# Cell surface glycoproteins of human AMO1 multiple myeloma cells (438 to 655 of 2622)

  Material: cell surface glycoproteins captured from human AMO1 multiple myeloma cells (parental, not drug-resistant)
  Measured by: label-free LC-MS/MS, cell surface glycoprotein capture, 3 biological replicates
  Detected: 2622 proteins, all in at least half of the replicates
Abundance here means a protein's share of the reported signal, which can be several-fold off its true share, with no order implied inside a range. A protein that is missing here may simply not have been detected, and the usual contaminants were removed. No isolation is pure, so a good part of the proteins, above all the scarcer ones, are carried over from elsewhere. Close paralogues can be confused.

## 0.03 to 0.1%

| gene name | protein id | description |
| --- | --- | --- |
| AARS1 | P49588 | Alanine--tRNA ligase, cytoplasmic |
| ARF4 | P18085 | ADP-ribosylation factor 4 |
| DAG1 | Q14118 | Dystroglycan 1 |
| GART | P22102 | Trifunctional purine biosynthetic protein adenosine-3 |
| IDH3B | O43837 | Isocitrate dehydrogenase [NAD] subunit beta, mitochondrial |
| MAP2K2 | P36507 | Dual specificity mitogen-activated protein kinase kinase 2 |
| MSH2 | P43246 | DNA mismatch repair protein Msh2 |
| MTA2 | O94776 | Metastasis-associated protein MTA2 |
| NONO | Q15233 | Non-POU domain-containing octamer-binding protein |
| PCNA | P12004 | Proliferating cell nuclear antigen |
| PPIA | P62937 | Peptidyl-prolyl cis-trans isomerase A |
| RPL31 | P62899 | Large ribosomal subunit protein eL31 |
| SRPRB | Q9Y5M8 | Signal recognition particle receptor subunit beta |
| TARS2 | Q9BW92 | Threonine--tRNA ligase, mitochondrial |
| UQCRFS1/UQCRFS1P1 | P47985 | Cytochrome b-c1 complex subunit Rieske, mitochondrial |

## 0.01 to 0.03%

| gene | accession | protein name |
| --- | --- | --- |
| ABCE1 | P61221 | ATP-binding cassette sub-family E member 1 |
| ACAA2 | P42765 | 3-ketoacyl-CoA thiolase, mitochondrial |
| ACAD9 | Q9H845 | Complex I assembly factor ACAD9, mitochondrial |
| ACADSB | P45954 | Short/branched chain specific acyl-CoA dehydrogenase, mitochondrial |
| ACLY | P53396 | ATP-citrate synthase |
| ADAM10 | O14672 | Disintegrin and metalloproteinase domain-containing protein 10 |
| ADNP | Q9H2P0 | Activity-dependent neuroprotector homeobox protein |
| AHCY | P23526 | Adenosylhomocysteinase |
| AIFM1 | O95831 | Apoptosis-inducing factor 1, mitochondrial |
| ALDH18A1 | P54886 | Delta-1-pyrroline-5-carboxylate synthase |
| ALDOA | P04075 | Fructose-bisphosphate aldolase A |
| ANXA2/ANXA2P2 | P07355 | Annexin A2 |
| AP2M1 | Q96CW1 | AP-2 complex subunit mu |
| ARCN1 | P48444 | Coatomer subunit delta |
| ATAD3B | Q5T9A4 | ATPase family AAA domain-containing protein 3B |
| ATP13A1 | Q9HD20 | Endoplasmic reticulum transmembrane helix translocase |
| ATP1A3 | P13637 | Sodium/potassium-transporting ATPase subunit alpha-3 |
| ATP2A3 | Q93084 | Sarcoplasmic/endoplasmic reticulum calcium ATPase 3 |
| ATP2B4 | P23634 | Plasma membrane calcium-transporting ATPase 4 |
| ATP5PD | O75947 | ATP synthase peripheral stalk subunit d, mitochondrial |
| AUP1 | Q9Y679 | Lipid droplet-regulating VLDL assembly factor AUP1 |
| BTN2A1 | Q7KYR7 | Butyrophilin subfamily 2 member A1 |
| BTN3A1 | O00481 | Butyrophilin subfamily 3 member A1 |
| CADM1 | Q9BY67 | Cell adhesion molecule 1 |
| CD58 | P19256 | Lymphocyte function-associated antigen 3 |
| CD99L2 | Q8TCZ2 | CD99 antigen-like protein 2 |
| CDH17 | Q12864 | Cadherin-17 |
| CFL1 | P23528 | Cofilin-1 |
| CHAMP1 | Q96JM3 | Chromosome alignment-maintaining phosphoprotein 1 |
| CHD2 | O14647 | Chromodomain-helicase-DNA-binding protein 2 |
| CLPX | O76031 | ATP-dependent clpX-like chaperone, mitochondrial |
| COPB2 | P35606 | Coatomer subunit beta' |
| CORO1A | P31146 | Coronin-1A |
| COX5B | P10606 | Cytochrome c oxidase subunit 5B, mitochondrial |
| CYC1 | P08574 | Cytochrome c1, heme protein, mitochondrial |
| CYFIP2 | Q96F07 | Cytoplasmic FMR1-interacting protein 2 |
| DCTN1 | Q14203 | Dynactin subunit 1 |
| DDX17 | Q92841 | Probable ATP-dependent RNA helicase DDX17 |
| DDX3X/DDX3Y | O00571 | ATP-dependent RNA helicase DDX3X |
| DDX54 | Q8TDD1 | ATP-dependent RNA helicase DDX54 |
| DERL1 | Q9BUN8 | Derlin-1 |
| DHCR7 | Q9UBM7 | 7-dehydrocholesterol reductase |
| DIMT1 | Q9UNQ2 | Dimethyladenosine transferase |
| DIS3 | Q9Y2L1 | Exosome complex exonuclease RRP44 |
| DLST | P36957 | Dihydrolipoyllysine-residue succinyltransferase component of 2-oxoglutarate dehydrogenase complex, mitochondrial |
| DNAJA1 | P31689 | DnaJ homolog subfamily A member 1 |
| DPM1 | O60762 | Dolichol-phosphate mannosyltransferase subunit 1 |
| DST | Q03001 | Dystonin |
| ECPAS | Q5VYK3 | Proteasome adapter and scaffold protein ECM29 |
| EIF2S2 | P20042 | Eukaryotic translation initiation factor 2 subunit 2 |
| EIF2S3/EIF2S3B | P41091 | Eukaryotic translation initiation factor 2 subunit 3 |
| EIF3D | O15371 | Eukaryotic translation initiation factor 3 subunit D |
| EIF3E | P60228 | Eukaryotic translation initiation factor 3 subunit E |
| EIF3F | O00303 | Eukaryotic translation initiation factor 3 subunit F |
| EIF3G | O75821 | Eukaryotic translation initiation factor 3 subunit G |
| EIF3I | Q13347 | Eukaryotic translation initiation factor 3 subunit I |
| EIF4A3 | P38919 | Eukaryotic initiation factor 4A-III |
| EMC1 | Q8N766 | ER membrane protein complex subunit 1 |
| ERAP2 | Q6P179 | Endoplasmic reticulum aminopeptidase 2 |
| ERGIC1 | Q969X5 | Endoplasmic reticulum-Golgi intermediate compartment protein 1 |
| ERLIN2 | O94905 | Erlin-2 |
| ESYT1 | Q9BSJ8 | Extended synaptotagmin-1 |
| ETFA | P13804 | Electron transfer flavoprotein subunit alpha, mitochondrial |
| EVI2B | P34910 | Protein EVI2B |
| FAF2 | Q96CS3 | FAS-associated factor 2 |
| FAM120A | Q9NZB2 | Constitutive coactivator of PPAR-gamma-like protein 1 |
| FLII | Q13045 | Protein flightless-1 homolog |
| FLOT2 | Q14254 | Flotillin-2 |
| GALK1 | P51570 | Galactokinase |
| GEMIN5 | Q8TEQ6 | Gem-associated protein 5 |
| GNAI2 | P04899 | Guanine nucleotide-binding protein G(i) subunit alpha-2 |
| GNL3 | Q9BVP2 | Guanine nucleotide-binding protein-like 3 |
| GOLIM4 | O00461 | Golgi integral membrane protein 4 |
| GYPC | P04921 | Glycophorin-C |
| H1-2 | P16403 | Histone H1.2 |
| HCFC1 | P51610 | Host cell factor 1 |
| HLA-DQB1 | P01920 | HLA class II histocompatibility antigen, DQ beta 1 chain |
| HM13 | Q8TCT9 | Signal peptide peptidase |
| HNRNPA1/HNRNPA1L2 | P09651 | Heterogeneous nuclear ribonucleoprotein A1 |
| HNRNPA2B1 | P22626 | Heterogeneous nuclear ribonucleoproteins A2/B1 |
| HNRNPA3 | P51991 | Heterogeneous nuclear ribonucleoprotein A3 |
| HNRNPK | P61978 | Heterogeneous nuclear ribonucleoprotein K |
| HNRNPL | P14866 | Heterogeneous nuclear ribonucleoprotein L |
| HNRNPUL1 | Q9BUJ2 | Heterogeneous nuclear ribonucleoprotein U-like protein 1 |
| IDH3A | P50213 | Isocitrate dehydrogenase [NAD] subunit alpha, mitochondrial |
| IFI16 | Q16666 | Gamma-interferon-inducible protein 16 |
| IGF1R | P08069 | Insulin-like growth factor 1 receptor |
| IGF2R | P11717 | Cation-independent mannose-6-phosphate receptor |
| IKZF3 | Q9UKT9 | Zinc finger protein Aiolos |
| ILF3 | Q12906 | Interleukin enhancer-binding factor 3 |
| IRAG2 | Q12912 | Inositol 1,4,5-triphosphate receptor associated 2 |
| ITGA3 | P26006 | Integrin alpha-3 |
| KCNA3 | P22001 | Potassium voltage-gated channel subfamily A member 3 |
| LAMP1 | P11279 | Lysosome-associated membrane glycoprotein 1 |
| LILRB1 | Q8NHL6 | Leukocyte immunoglobulin-like receptor subfamily B member 1 |
| LILRB4 | Q8NHJ6 | Leukocyte immunoglobulin-like receptor subfamily B member 4 |
| LRRC8C | Q8TDW0 | Volume-regulated anion channel subunit LRRC8C |
| MAGED2 | Q9UNF1 | Melanoma-associated antigen D2 |
| MAGT1 | Q9H0U3 | Dolichyl-diphosphooligosaccharide--protein glycosyltransferase subunit MAGT1 |
| MAN1A1 | P33908 | Mannosyl-oligosaccharide 1,2-alpha-mannosidase IA |
| MCM2 | P49736 | DNA replication licensing factor MCM2 |
| MCM3 | P25205 | DNA replication licensing factor MCM3 |
| MELTF | P08582 | Melanotransferrin |
| MOGS | Q13724 | Mannosyl-oligosaccharide glucosidase |
| MRPL16 | Q9NX20 | Large ribosomal subunit protein uL16m |
| MRPS5 | P82675 | Small ribosomal subunit protein uS5m |
| MSH6 | P52701 | DNA mismatch repair protein Msh6 |
| MTHFD1L | Q6UB35 | Monofunctional C1-tetrahydrofolate synthase, mitochondrial |
| MTHFD2 | P13995 | Bifunctional methylenetetrahydrofolate dehydrogenase/cyclohydrolase, mitochondrial |
| MYO1D | O94832 | Unconventional myosin-Id |
| NBAS | A2RRP1 | NBAS subunit of NRZ tethering complex |
| NCAPD2 | Q15021 | Condensin complex subunit 1 |
| NCL | P19338 | Nucleolin |
| NDUFA13 | Q9P0J0 | NADH dehydrogenase [ubiquinone] 1 alpha subcomplex subunit 13 |
| NDUFA4 | O00483 | Cytochrome c oxidase subunit NDUFA4 |
| NDUFV1 | P49821 | NADH dehydrogenase [ubiquinone] flavoprotein 1, mitochondrial |
| NIPSNAP1 | Q9BPW8 | Protein NipSnap homolog 1 |
| NOC3L | Q8WTT2 | Nucleolar complex protein 3 homolog |
| NOP2 | P46087 | 28S rRNA (cytosine(4447)-C(5))-methyltransferase |
| NSF | P46459 | Vesicle-fusing ATPase |
| NUCB1 | Q02818 | Nucleobindin-1 |
| NUMA1 | Q14980 | Nuclear mitotic apparatus protein 1 |
| NUP107 | P57740 | Nuclear pore complex protein Nup107 |
| NUP133 | Q8WUM0 | Nuclear pore complex protein Nup133 |
| NUP214 | P35658 | Nuclear pore complex protein Nup214 |
| P4HA1 | P13674 | Prolyl 4-hydroxylase subunit alpha-1 |
| PABPC1/PABPC3 | P11940 | Polyadenylate-binding protein 1 |
| PDIA4 | P13667 | Protein disulfide-isomerase A4 |
| PDS5A | Q29RF7 | Sister chromatid cohesion protein PDS5 homolog A |
| PIMREG | Q9BSJ6 | Protein PIMREG |
| PODXL | O00592 | Podocalyxin |
| POLR2A | P24928 | DNA-directed RNA polymerase II subunit RPB1 |
| POLR2B | P30876 | DNA-directed RNA polymerase II subunit RPB2 |
| PRDX3 | P30048 | Thioredoxin-dependent peroxide reductase, mitochondrial |
| PRPF19 | Q9UMS4 | Pre-mRNA-processing factor 19 |
| PRPF31 | Q8WWY3 | U4/U6 small nuclear ribonucleoprotein Prp31 |
| PRPF40A | O75400 | Pre-mRNA-processing factor 40 homolog A |
| PRPS1 | P60891 | Ribose-phosphate pyrophosphokinase 1 |
| PSMC1 | P62191 | 26S proteasome regulatory subunit 4 |
| PSMD11 | O00231 | 26S proteasome non-ATPase regulatory subunit 11 |
| PSMD6 | Q15008 | 26S proteasome non-ATPase regulatory subunit 6 |
| PTCD3 | Q96EY7 | Small ribosomal subunit protein mS39 |
| PYCR1 | P32322 | Pyrroline-5-carboxylate reductase 1, mitochondrial |
| RAB3GAP2 | Q9H2M9 | Rab3 GTPase-activating protein non-catalytic subunit |
| RBM25 | P49756 | RNA-binding protein 25 |
| RBM39 | Q14498 | RNA-binding protein 39 |
| RPS10 | P46783 | Small ribosomal subunit protein eS10 |
| RPS17 | P08708 | Small ribosomal subunit protein eS17 |
| RPSA | P08865 | Small ribosomal subunit protein uS2 |
| S1PR4 | O95977 | Sphingosine 1-phosphate receptor 4 |
| SCARB2 | Q14108 | Lysosome membrane protein 2 |
| SDF4 | Q9BRK5 | 45 kDa calcium-binding protein |
| SDHA | P31040 | Succinate dehydrogenase [ubiquinone] flavoprotein subunit, mitochondrial |
| SFN | P31947 | 14-3-3 protein sigma |
| SFPQ | P23246 | Splicing factor, proline- and glutamine-rich |
| SLC16A1 | P53985 | Monocarboxylate transporter 1 |
| SLC25A10 | Q9UBX3 | Mitochondrial dicarboxylate carrier |
| SLC25A13 | Q9UJS0 | Electrogenic aspartate/glutamate antiporter SLC25A13, mitochondrial |
| SLC25A20 | O43772 | Mitochondrial carnitine/acylcarnitine carrier protein |
| SLC25A22 | Q9H936 | Mitochondrial glutamate carrier 1 |
| SLC38A2 | Q96QD8 | Sodium-coupled neutral amino acid symporter 2 |
| SLC39A10 | Q9ULF5 | Zinc transporter ZIP10 |
| SLC39A6 | Q13433 | Zinc transporter ZIP6 |
| SLC43A1 | O75387 | Large neutral amino acids transporter small subunit 3 |
| SLC6A6 | P31641 | Sodium- and chloride-dependent taurine transporter |
| SLC6A9 | P48067 | Sodium- and chloride-dependent glycine transporter 1 |
| SLIRP | Q9GZT3 | SRA stem-loop-interacting RNA-binding protein, mitochondrial |
| SNRNP70 | P08621 | U1 small nuclear ribonucleoprotein 70 kDa |
| SNRPD1 | P62314 | Small nuclear ribonucleoprotein Sm D1 |
| SON | P18583 | Protein SON |
| SRM | P19623 | Spermidine synthase |
| SRP68 | Q9UHB9 | Signal recognition particle subunit SRP68 |
| SRRM2 | Q9UQ35 | Serine/arginine repetitive matrix protein 2 |
| SSR1 | P43307 | Translocon-associated protein subunit alpha |
| SSR3 | Q9UNL2 | Translocon-associated protein subunit gamma |
| STAT1 | P42224 | Signal transducer and activator of transcription 1-alpha/beta |
| SUGP2 | Q8IX01 | SURP and G-patch domain-containing protein 2 |
| SUPT16H | Q9Y5B9 | FACT complex subunit SPT16 |
| TAP1 | Q03518 | Antigen peptide transporter 1 |
| TAP2 | Q03519 | Antigen peptide transporter 2 |
| TARS1 | P26639 | Threonine--tRNA ligase 1, cytoplasmic |
| TCOF1 | Q13428 | Treacle protein |
| TEX10 | Q9NXF1 | Testis-expressed protein 10 |
| TIMM50 | Q3ZCQ8 | Mitochondrial import inner membrane translocase subunit TIM50 |
| TMED10 | P49755 | Transmembrane emp24 domain-containing protein 10 |
| TMEM237 | Q96Q45 | Transmembrane protein 237 |
| TMPO | P42166 | Lamina-associated polypeptide 2, isoform alpha |
| TNPO1 | Q92973 | Transportin-1 |
| TOP1 | P11387 | DNA topoisomerase 1 |
| TRIP13 | Q15645 | Pachytene checkpoint protein 2 homolog |
| TUBB4A | P04350 | Tubulin beta-4A chain |
| U2SURP | O15042 | U2 snRNP-associated SURP motif-containing protein |
| UBR5 | O95071 | E3 ubiquitin-protein ligase UBR5 |
| UMPS | P11172 | Uridine 5'-monophosphate synthase |
| UPF1 | Q92900 | Regulator of nonsense transcripts 1 |
| USO1 | O60763 | General vesicular transport factor p115 |
| USP9X | Q93008 | Ubiquitin carboxyl-terminal hydrolase 9X |
| UTP20 | O75691 | Small subunit processome component 20 homolog |
| VDAC1 | P21796 | Non-selective voltage-gated ion channel VDAC1 |
| VWA8 | A3KMH1 | von Willebrand factor A domain-containing protein 8 |
| XPO7 | Q9UIA9 | Exportin-7 |
| XRCC6 | P12956 | X-ray repair cross-complementing protein 6 |
| ZFC3H1 | O60293 | Zinc finger C3H1 domain-containing protein |